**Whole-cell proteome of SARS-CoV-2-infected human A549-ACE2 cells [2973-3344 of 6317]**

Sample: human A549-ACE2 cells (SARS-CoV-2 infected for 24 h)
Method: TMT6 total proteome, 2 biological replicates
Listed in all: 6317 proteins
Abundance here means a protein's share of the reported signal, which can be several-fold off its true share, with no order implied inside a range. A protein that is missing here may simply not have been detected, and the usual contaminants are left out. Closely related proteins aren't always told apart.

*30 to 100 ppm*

| gene | protein |
| --- | --- |
| ABCG2 | Broad substrate specificity ATP-binding cassette transporter ABCG2 |
| ABI1 | Abl interactor 1 |
| ACSL1 | Long-chain-fatty-acid--CoA ligase 1 |
| ACSS1 | Acetyl-coenzyme A synthetase 2-like, mitochondrial |
| ADCY9 | Adenylate cyclase type 9 |
| ADO | 2-aminoethanethiol dioxygenase |
| ADPGK | ADP-dependent glucokinase |
| AGRN | Agrin |
| AKT3 | RAC-gamma serine/threonine-protein kinase |
| ALDH1L2 | 10-formyltetrahydrofolate dehydrogenase |
| ANAPC4 | Anaphase-promoting complex subunit 4 |
| ANKS4B | Ankyrin repeat and SAM domain-containing protein 4B |
| ANP32E | Acidic leucine-rich nuclear phosphoprotein 32 family member E |
| APIP | Methylthioribulose-1-phosphate dehydratase |
| APPL2 | DCC-interacting protein 13-beta |
| ARB2A | Cotranscriptional regulator ARB2A |
| ARF5 | ADP-ribosylation factor 5 |
| ARID1B | AT-rich interactive domain-containing protein 1B |
| ARL8B | ADP-ribosylation factor-like protein 8B |
| ARMC6 | Armadillo repeat-containing protein 6 |
| ARMC8 | Armadillo repeat-containing protein 8 |
| ARPC1A | Actin-related protein 2/3 complex subunit 1A |
| ARRB1 | Beta-arrestin-1 |
| ATP5MF-PTCD1 | ATP5MF-PTCD1 readthrough |
| ATRN | Attractin |
| BABAM1 | BRISC and BRCA1-A complex member 1 |
| BCL2L13 | Bcl-2-like protein 13 |
| BECN1 | Beclin-1 |
| BLM | DNA helicase |
| BRIX1 | Ribosome biogenesis protein BRX1 homolog |
| BUD13 | BUD13 homolog |
| C8orf33 | UPF0488 protein C8orf33 |
| CALCOCO2 | Calcium-binding and coiled-coil domain-containing protein 2 |
| CCNB1 | G2/mitotic-specific cyclin-B1 |
| CCZ1B | Vacuolar fusion protein CCZ1 homolog B |
| CD55 | Complement decay-accelerating factor |
| CDC42BPA | Non-specific serine/threonine protein kinase |
| CDH17 | Cadherin-17 |
| CDKAL1 | Threonylcarbamoyladenosine tRNA methylthiotransferase |
| CDYL | Chromodomain Y-like protein |
| CENPB | Major centromere autoantigen B |
| CEP43 | Centrosomal protein 43 |
| CFAP36 | Cilia- and flagella-associated protein 36 |
| CHAF1B | Chromatin assembly factor 1 subunit B |
| CIP2A | Protein CIP2A |
| COG3 | Conserved oligomeric Golgi complex subunit 3 |
| COMMD1 | COMM domain-containing protein 1 |
| COMMD5 | COMM domain-containing protein 5 |
| COPS7A | COP9 signalosome complex subunit 7a |
| CREBBP | CREB-binding protein |
| CTSB | Cathepsin B |
| CTTNBP2NL | CTTNBP2 N-terminal-like protein |
| CYP4F11 | Cytochrome P450 4F11 |
| DAD1 | Dolichyl-diphosphooligosaccharide--protein glycosyltransferase subunit DAD1 |
| DCUN1D5 | DCN1-like protein 5 |
| DDAH1 | N(G),N(G)-dimethylarginine dimethylaminohydrolase 1 |
| DDX28 | Probable ATP-dependent RNA helicase DDX28 |
| DENND10P1 | Putative DENN domain-containing protein 10 B |
| DERL1 | Derlin-1 |
| DHRS7B | Dehydrogenase/reductase SDR family member 7B |
| DHX35 | RNA helicase |
| DIAPH2 | Diaphanous homolog 2 (Drosophila), isoform CRA_c |
| DIAPH3 | Protein diaphanous homolog 3 |
| DNAJC10 | DnaJ homolog subfamily C member 10 |
| DNAJC5 | DnaJ homolog subfamily C member 5 |
| DOCK10 | Dedicator of cytokinesis protein 10 |
| DPH5 | Diphthine methyl ester synthase |
| DUS2 | tRNA-dihydrouridine(20) synthase [NAD(P)+]-like |
| DUSP12 | Dual specificity protein phosphatase 12 |
| DUSP3 | Dual specificity protein phosphatase 3 |
| EIF2B5 | eIF-2B GDP-GTP exchange factor subunit epsilon |
| EIF4A2 | Eukaryotic initiation factor 4A-II |
| ELMO1 | Engulfment and cell motility protein 1 |
| ELP4 | Elongator complex protein 4 |
| EMC3 | ER membrane protein complex subunit 3 |
| EPB41 | Protein 4.1 |
| EPHB2 | Receptor protein-tyrosine kinase |
| ERGIC3 | Endoplasmic reticulum-Golgi intermediate compartment protein 3 |
| ERI1 | 3'-5' exoribonuclease 1 |
| EVPL | Envoplakin |
| EWSR1 | RNA-binding protein EWS |
| EXD2 | Exonuclease 3'-5' domain-containing protein 2 |
| FADS1 | Acyl-CoA (8-3)-desaturase |
| FAM111B | Serine protease FAM111B |
| FAM169A | Soluble lamin-associated protein of 75 kDa |
| FASTKD5 | FAST kinase domain-containing protein 5, mitochondrial |
| FGD4 | FYVE, RhoGEF and PH domain-containing protein 4 |
| FKBP1A | Peptidyl-prolyl cis-trans isomerase FKBP1A |
| FNBP1 | FNBP1 protein |
| FNDC3B | Fibronectin type III domain-containing protein 3B |
| FSAF1 | 40S small subunit processome assembly factor 1 |
| G3V3Y1 | 15-oxoprostaglandin 13-reductase |
| GAA | Lysosomal alpha-glucosidase |
| GALNT1 | Polypeptide N-acetylgalactosaminyltransferase 1 |
| GALNT14 | Polypeptide N-acetylgalactosaminyltransferase 14 |
| GET4 | Golgi to ER traffic protein 4 homolog |
| GGA1 | ADP-ribosylation factor-binding protein GGA1 |
| GGPS1 | Geranylgeranyl pyrophosphate synthase |
| GHDC | GH3 domain-containing protein |
| GINS4 | DNA replication complex GINS protein SLD5 |
| GMPPA | Mannose-1-phosphate guanylyltransferase regulatory subunit alpha |
| GNAI1 | Guanine nucleotide-binding protein G(i) subunit alpha-1 |
| GNB1 | Guanine nucleotide-binding protein G(I)/G(S)/G(T) subunit beta-1 |
| GNG12 | Guanine nucleotide-binding protein G(I)/G(S)/G(O) subunit gamma-12 |
| GNL3L | Guanine nucleotide-binding protein-like 3-like protein |
| GORASP2 | Golgi reassembly-stacking protein 2 |
| GRAMD1B | Protein Aster-B |
| GRK2 | Beta-adrenergic receptor kinase 1 |
| GSTZ1 | Maleylacetoacetate isomerase |
| GTF2B | Transcription initiation factor IIB |
| GTF2H1 | General transcription factor IIH subunit 1 |
| GTF2H4 | General transcription factor IIH subunit 4 |
| GTF3C5 | General transcription factor 3C polypeptide 5 |
| GUK1 | Guanylate kinase |
| HACD2 | Very-long-chain (3R)-3-hydroxyacyl-CoA dehydratase 2 |
| HAVCR1 | Hepatitis A virus cellular receptor 1 |
| HDDC2 | 5'-deoxynucleotidase HDDC2 |
| HDGFL3 | Hepatoma-derived growth factor-related protein 3 |
| HEBP1 | Heme-binding protein 1 |
| HEBP2 | Heme-binding protein 2 |
| HERC1 | Probable E3 ubiquitin-protein ligase HERC1 |
| HMGN5 | High mobility group nucleosome-binding domain-containing protein 5 |
| HPS3 | BLOC-2 complex member HPS3 |
| HSDL1 | Inactive hydroxysteroid dehydrogenase-like protein 1 |
| HSPE1-MOB4 | 10 kDa heat shock protein, mitochondrial |
| IDI1 | Isopentenyl-diphosphate Delta-isomerase 1 |
| IFIT5 | Interferon-induced protein with tetratricopeptide repeats 5 |
| IFT25 | Intraflagellar transport protein 25 homolog |
| IGSF3 | Immunoglobulin superfamily member 3 |
| IKBKB | Inhibitor of nuclear factor kappa-B kinase subunit beta |
| ILVBL | 2-hydroxyacyl-CoA lyase 2 |
| INCENP | Inner centromere protein |
| INTS12 | Integrator complex subunit 12 |
| IRS2 | Insulin receptor substrate 2 |
| KCTD15 | BTB/POZ domain-containing protein KCTD15 |
| KIAA1217 | Sickle tail protein homolog |
| KIAA1671 | Uncharacterized protein KIAA1671 |
| KIF14 | Kinesin-like protein KIF14 |
| KIF20B | Kinesin-like protein KIF20B |
| KIF3B | Kinesin-like protein KIF3B |
| KIFC1 | Kinesin-like protein KIFC1 |
| KLHDC4 | Kelch domain-containing protein 4 |
| KMT2A | Histone-lysine N-methyltransferase 2A |
| LIN7A | Protein lin-7 homolog A |
| LLGL2 | LLGL scribble cell polarity complex component 2 |
| LRRC8A | Volume-regulated anion channel subunit LRRC8A |
| LSS | Lanosterol synthase |
| LTN1 | E3 ubiquitin-protein ligase listerin |
| LUC7L | Putative RNA-binding protein Luc7-like 1 |
| LYPLAL1 | Lysophospholipase-like protein 1 |
| LZTFL1 | Leucine zipper transcription factor-like protein 1 |
| MALT1 | Mucosa-associated lymphoid tissue lymphoma translocation protein 1 |
| MAP3K7 | Mitogen-activated protein kinase kinase kinase 7 |
| MAP4K5 | Mitogen-activated protein kinase kinase kinase kinase 5 |
| MAPK14 | Mitogen-activated protein kinase 14 |
| MAPK3 | Mitogen-activated protein kinase |
| MARCKSL1 | MARCKS-related protein |
| MECR | Enoyl-[acyl-carrier-protein] reductase, mitochondrial |
| MED12 | Mediator of RNA polymerase II transcription subunit 12 |
| MED23 | Mediator complex subunit 23 |
| METTL5 | rRNA N(6)-adenosine-methyltransferase METTL5 |
| MFN1 | Mitofusin-1 |
| MFN2 | Mitofusin-2 |
| MGAT1 | Alpha-1,3-mannosyl-glycoprotein 2-beta-N-acetylglucosaminyltransferase |
| MICAL1 | [F-actin]-monooxygenase MICAL1 |
| MPST | 3-mercaptopyruvate sulfurtransferase |
| MRC2 | C-type mannose receptor 2 |
| MRPL13 | Large ribosomal subunit protein uL13m |
| MRPL4 | 39S ribosomal protein L4, mitochondrial |
| MRPL47 | Large ribosomal subunit protein uL29m |
| MRPL48 | 39S ribosomal protein L48, mitochondrial |
| MRPS11 | Small ribosomal subunit protein uS11m |
| MRPS16 | Small ribosomal subunit protein bS16m |
| MRPS18A | 39S ribosomal protein S18a, mitochondrial |
| MTMR6 | Phosphatidylinositol-3,5-bisphosphate 3-phosphatase MTMR6 |
| MYH13 | Myosin-13 |
| MYO10 | Unconventional myosin-X |
| NAXE | NAD(P)H-hydrate epimerase |
| NBEA | Neurobeachin |
| NCDN | Neurochondrin |
| NCK2 | Cytoplasmic protein NCK2 |
| NDC1 | Nucleoporin NDC1 |
| NDUFA5 | Complex I subunit B13 |
| NDUFA6 | Complex I-B14 |
| NDUFB3 | Complex I-B12 |
| NDUFC2 | NADH dehydrogenase [ubiquinone] 1 subunit C2 |
| NDUFS8 | NADH dehydrogenase [ubiquinone] iron-sulfur protein 8, mitochondrial |
| NELFA | Negative elongation factor A |
| NEPRO | Nucleolus and neural progenitor protein |
| NGDN | Neuroguidin |
| NGRN | Neugrin |
| NHS | Actin remodeling regulator NHS |
| NIF3L1 | NIF3-like protein 1 |
| NIPSNAP2 | Protein NipSnap homolog 2 |
| NME4 | Nucleoside diphosphate kinase |
| NOP9 | Nucleolar protein 9 |
| NR3C1 | Glucocorticoid receptor |
| NRP2 | Neuropilin-2 |
| NSD2 | Histone-lysine N-methyltransferase NSD2 |
| NSMAF | Protein FAN |
| NT5C | 5'(3')-deoxyribonucleotidase, cytosolic type |
| NT5DC3 | 5'-nucleotidase domain-containing protein 3 |
| NT5E | 5'-nucleotidase |
| NUDCD2 | NudC domain-containing protein 2 |
| NUP35 | Nucleoporin NUP35 |
| NUSAP1 | Nucleolar and spindle-associated protein 1 |
| ORC4 | Origin recognition complex subunit 4 |
| OSBPL8 | Oxysterol-binding protein-related protein 8 |
| OXSM | 3-oxoacyl-[acyl-carrier-protein] synthase, mitochondrial |
| P0DN79 | Cystathionine beta-synthase-like protein |
| PALM | Paralemmin-1 |
| PAM16 | Coronin |
| PAXBP1 | PAX3- and PAX7-binding protein 1 |
| PCCB | Propionyl-CoA carboxylase beta chain, mitochondrial |
| PDCD2L | Programmed cell death protein 2-like |
| PDE12 | 2',5'-phosphodiesterase 12 |
| PGRMC1 | Membrane-associated progesterone receptor component 1 |
| PHF10 | PHD finger protein 10 |
| PHKA2 | Phosphorylase b kinase regulatory subunit alpha, liver isoform |
| PHKB | Phosphorylase b kinase regulatory subunit beta |
| PHYH | Phytanoyl-CoA dioxygenase, peroxisomal |
| PI4K2A | Phosphatidylinositol 4-kinase type 2-alpha |
| PIBF1 | Progesterone-induced-blocking factor 1 |
| PIGK | GPI-anchor transamidase |
| PINX1 | PIN2/TERF1-interacting telomerase inhibitor 1 |
| PLEKHG3 | Pleckstrin homology domain-containing family G member 3 |
| PLGRKT | Plasminogen receptor (KT) |
| PM20D2 | Xaa-Arg dipeptidase |
| PMS1 | PMS1 protein homolog 1 |
| PNMA2 | Paraneoplastic antigen Ma2 |
| POC1B-GALNT4 | Polypeptide N-acetylgalactosaminyltransferase |
| POF1B | Protein POF1B |
| POGLUT1 | Protein O-glucosyltransferase 1 |
| POLG | DNA polymerase subunit gamma-1 |
| PPIE | Peptidyl-prolyl cis-trans isomerase E |
| PPIL4 | Peptidyl-prolyl cis-trans isomerase-like 4 |
| PPP1CC | Serine/threonine-protein phosphatase |
| PPP1R7 | Protein phosphatase 1 regulatory subunit 7 |
| PPP2R1B | Serine/threonine-protein phosphatase 2A 65 kDa regulatory subunit A beta isoform |
| PPP2R2A | Serine/threonine-protein phosphatase 2A 55 kDa regulatory subunit B alpha isoform |
| PPP4R2 | Serine/threonine-protein phosphatase 4 regulatory subunit 2 |
| PRKCI | Protein kinase C iota type |
| PROSER2 | Proline and serine-rich protein 2 |
| PRPF38B | Pre-mRNA-splicing factor 38B |
| PTPN9 | Tyrosine-protein phosphatase non-receptor type 9 |
| PTPRM | Protein-tyrosine-phosphatase |
| QSOX2 | Sulfhydryl oxidase 2 |
| QTRT1 | Queuine tRNA-ribosyltransferase catalytic subunit 1 |
| RAB11FIP1 | Rab11 family-interacting protein 1 |
| RAB12 | Ras-related protein Rab-12 |
| RAB21 | Ras-related protein Rab-21 |
| RAB24 | Ras-related protein Rab-24 |
| RAB27B | Ras-related protein Rab-27B |
| RAB5A | Ras-related protein Rab-5A |
| RABGEF1 | Rab5 GDP/GTP exchange factor |
| RABGGTB | Geranylgeranyl transferase type-2 subunit beta |
| RANBP9 | Ran-binding protein 9 |
| RAPH1 | Ras-associated and pleckstrin homology domains-containing protein 1 |
| RBM45 | RNA-binding protein 45 |
| REPS1 | RalBP1-associated Eps domain-containing protein 1 |
| REXO2 | Oligoribonuclease, mitochondrial |
| RFT1 | Protein RFT1 homolog |
| RHOG | Rho-related GTP-binding protein RhoG |
| RIOK2 | Serine/threonine-protein kinase RIO2 |
| RIOX1 | Ribosomal oxygenase 1 |
| RPIA | Ribose-5-phosphate isomerase |
| RPRD1B | Regulation of nuclear pre-mRNA domain-containing protein 1B |
| RPS10 | Small ribosomal subunit protein eS10 |
| RPS12 | Small ribosomal subunit protein eS12 |
| RPS28 | Small ribosomal subunit protein eS28 |
| RPS6KA4 | Ribosomal protein S6 kinase |
| RRP15 | RRP15-like protein |
| RSL24D1 | Probable ribosome biogenesis protein RLP24 |
| RTN3 | Reticulon-3 |
| RTN4IP1 | NAD(P)H oxidoreductase RTN4IP1, mitochondrial |
| RYBP | RING1 and YY1-binding protein |
| SAP30BP | SAP30-binding protein |
| SAR1B | GTP-binding protein SAR1b |
| SEC11A | Signal peptidase complex catalytic subunit SEC11 |
| SEC61A1 | Protein transport protein Sec61 subunit alpha isoform 1 |
| SELENBP1 | Methanethiol oxidase |
| SEPTIN10 | Septin 10, isoform CRA_c |
| SERF2 | Small EDRK-rich factor 2 |
| SETD1A | Histone-lysine N-methyltransferase SETD1A |
| SETD2 | Histone-lysine N-methyltransferase SETD2 |
| SETDB1 | Histone-lysine N-methyltransferase SETDB1 |
| SGTA | Small glutamine-rich tetratricopeptide repeat-containing protein alpha |
| SH3BGRL | Adapter SH3BGRL |
| SLC22A18 | Solute carrier family 22 (Organic cation transporter), member 18, isoform CRA_a |
| SLC44A1 | Choline transporter-like protein 1 |
| SLC7A1 | High affinity cationic amino acid transporter 1 |
| SMARCAD1 | SWI/SNF-related matrix-associated actin-dependent regulator of chromatin subfamily A containing DEAD/H box 1 |
| SMG6 | Telomerase-binding protein EST1A |
| SMG8 | Nonsense-mediated mRNA decay factor SMG8 |
| SMPD4 | Sphingomyelin phosphodiesterase 4 |
| SMYD5 | Protein-lysine N-trimethyltransferase SMYD5 |
| SNAP25 | Synaptosomal-associated protein 25 |
| SNRPD3 | Small nuclear ribonucleoprotein Sm D3 |
| SNX4 | Sorting nexin-4 |
| SOCS6 | Suppressor of cytokine signaling 6 |
| SOD1 | Superoxide dismutase [Cu-Zn] |
| SORD | Sorbitol dehydrogenase |
| SPDL1 | Protein Spindly |
| SQLE | Squalene monooxygenase |
| SRBD1 | S1 RNA-binding domain-containing protein 1 |
| SRSF11 | Serine/arginine-rich splicing factor 11 |
| SSH3 | Protein phosphatase Slingshot homolog 3 |
| SSR1 | Signal sequence receptor subunit alpha |
| STAG1 | Cohesin subunit SA-1 |
| STK26 | Serine/threonine-protein kinase 26 |
| STRIP1 | Striatin-interacting protein 1 |
| STX7 | Syntaxin-7 |
| SULT1A4 | Sulfotransferase |
| SYNPO | Synaptopodin |
| TAOK3 | Serine/threonine-protein kinase TAO3 |
| TAP1 | Antigen peptide transporter 1 |
| TAP2 | Antigen peptide transporter 2 |
| TASOR | Protein TASOR |
| TAX1BP3 | Tax1-binding protein 3 |
| TBC1D13 | TBC1 domain family member 13 |
| TBC1D2B | TBC1 domain family member 2B |
| TCEAL4 | Transcription elongation factor A protein-like 4 |
| TDP2 | Tyrosyl-DNA phosphodiesterase 2 |
| TFB2M | Dimethyladenosine transferase 2, mitochondrial |
| THG1L | Probable tRNA(His) guanylyltransferase |
| THOC3 | THO complex subunit 3 |
| TIGAR | Fructose-2,6-bisphosphatase TIGAR |
| TIMMDC1 | Complex I assembly factor TIMMDC1, mitochondrial |
| TLE3 | Transducin-like enhancer protein 3 |
| TMEM109 | Voltage-gated monoatomic cation channel TMEM109 |
| TMEM65 | Transmembrane protein 65 |
| TNPO3 | Transportin-3 |
| TNRC6B | Trinucleotide repeat-containing gene 6B protein |
| TOLLIP | Toll-interacting protein |
| TOM1L1 | TOM1-like protein 1 |
| TOR1A | Torsin-1A |
| TOR3A | Torsin-3A |
| TRAM1 | Translocating chain-associated membrane protein 1 |
| TRIM56 | E3 ubiquitin-protein ligase TRIM56 |
| TSEN54 | tRNA-splicing endonuclease subunit Sen54 |
| TUBB6 | Tubulin beta-6 chain |
| TUSC3 | Tumor suppressor candidate 3 |
| TXNDC9 | Thioredoxin domain-containing protein 9 |
| TXNL4A | Thioredoxin-like protein 4A |
| TXNRD2 | Thioredoxin-disulfide reductase |
| UAP1 | UDP-N-acetylhexosamine pyrophosphorylase |
| UBAC1 | Ubiquitin-associated domain-containing protein 1 |
| UBE2S | Ubiquitin-conjugating enzyme E2 S |
| UBE4A | Ubiquitin conjugation factor E4 A |
| UBP1 | Upstream-binding protein 1 |
| UCHL3 | Ubiquitin carboxyl-terminal hydrolase |
| UPF3B | Regulator of nonsense transcripts 3B |
| URB1 | Nucleolar pre-ribosomal-associated protein 1 |
| USP16 | Ubiquitin carboxyl-terminal hydrolase 16 |
| USP25 | Ubiquitin carboxyl-terminal hydrolase 25 |
| UXT | Protein UXT |
| VIPAS39 | Spermatogenesis-defective protein 39 homolog |
| VLDLR | Very low-density lipoprotein receptor |
| VPS26B | Vacuolar protein sorting-associated protein 26B |
| WAC | WW domain-containing adapter protein with coiled-coil |
| WDR4 | tRNA (guanine-N(7)-)-methyltransferase non-catalytic subunit WDR4 |
| WDR45B | WD repeat domain phosphoinositide-interacting protein 3 |
| WDR82 | WD repeat-containing protein 82 |
| WIPF2 | WAS/WASL-interacting protein family member 2 |
| XPNPEP3 | Xaa-Pro aminopeptidase 3 |
| XPO4 | Exportin-4 |
| YTHDF2 | YTH domain-containing family protein 2 |
| ZBTB11 | Zinc finger and BTB domain-containing protein 11 |
| ZC3H7B | Zinc finger CCCH domain-containing protein 7B |
| ZDHHC20 | Palmitoyltransferase |
| ZMYM3 | Zinc finger MYM-type protein 3 |
| ZNF622 | Cytoplasmic 60S subunit biogenesis factor ZNF622 |